**Canis lupus TUBB4B (Tubulin beta chain)**

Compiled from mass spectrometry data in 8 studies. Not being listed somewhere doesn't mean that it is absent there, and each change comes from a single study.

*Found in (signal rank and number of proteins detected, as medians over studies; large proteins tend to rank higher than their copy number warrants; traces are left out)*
  mammary tumor — no. 31 of 2000 (1 study)
  endothelial colony-forming cells — no. 150 of 7200 (1 study)
  mammary gland stroma — no. 42 of 160 (1 study)
  cerebrospinal fluid — no. 680 of 1000 (1 study)

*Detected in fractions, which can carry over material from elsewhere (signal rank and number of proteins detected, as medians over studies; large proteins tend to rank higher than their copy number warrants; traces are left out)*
  jejunum, mucus — no. 52 of 3500 (1 study)
  distal colon, mucus — no. 69 of 3600 (1 study)
  duodenum, mucus — no. 77 of 3300 (1 study)
  proximal colon, mucus — no. 80 of 3200 (1 study)
  dog uterine stromal cells, extracellular vesicles — no. 86 of 2200 (1 study)
  ileum, mucus — no. 110 of 3100 (1 study)
  MDCK cells, extracellular vesicles — no. 59 of 780 (1 study)
  cerebrospinal fluid, extracellular vesicles — no. 90 of 1300 (1 study)
  adipose-derived mesenchymal stem cells, culture medium — no. 120 of 770 (1 study)
  cecum, mucus — no. 350 of 2700 (1 study)
  cerebrospinal fluid, SEC fraction 4 — no. 230 of 1100 (1 study)

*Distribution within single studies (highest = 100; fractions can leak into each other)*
  fractions of cerebrospinal fluid: extracellular vesicles 100, SEC fraction 4 17, SEC fraction 5 4, whole 1, down to depleted of abundant proteins 1

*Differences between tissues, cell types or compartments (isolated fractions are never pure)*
  SEC fraction 3 (EV-enriched) vs intact CSF [pooled cerebrospinal fluid from dogs]: 84x higher (n=3)
  SEC fraction 3 vs SEC fraction 4 [pooled cerebrospinal fluid from dogs]: 4.4x higher (n=3)
  SEC fraction 3 vs SEC fraction 5 [pooled cerebrospinal fluid from dogs]: 17x higher (n=3)